Title: BT_0571 – Phenylacetate-coenzyme A ligase (EC 6.2.1.30) (Phenylacetyl-CoA ligase), Bacteroides thetaiotaomicron

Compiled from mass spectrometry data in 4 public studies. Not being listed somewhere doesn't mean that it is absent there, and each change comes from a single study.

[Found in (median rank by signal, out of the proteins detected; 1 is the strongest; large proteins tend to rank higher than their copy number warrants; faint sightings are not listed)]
cultured cells (Bacteroides thetaiotaomicron with Agathobacter rectalis): rank 900 of 2000 (1 study)
cultured cells: rank 1000 of 1900 (4 studies, 770 to 1300)

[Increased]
Bacteroides thetaiotaomicron VPI-5482 cultures in minimal medium; egg-white protein vs glucose as sole carbon source: 2.2× (n=3)
Bacteroides thetaiotaomicron VPI-5482 cultures in minimal medium; mucin vs glucose as sole carbon source: 2× (n=3)
Bacteroides thetaiotaomicron VPI-5482 cultures in minimal medium; soy protein vs glucose as sole carbon source: 2× (n=3)

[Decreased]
whole cells of Bacteroides thetaiotaomicron VPI-5482; BT1221 (G6PDH) deletion vs wild type: 1.5× (n=6)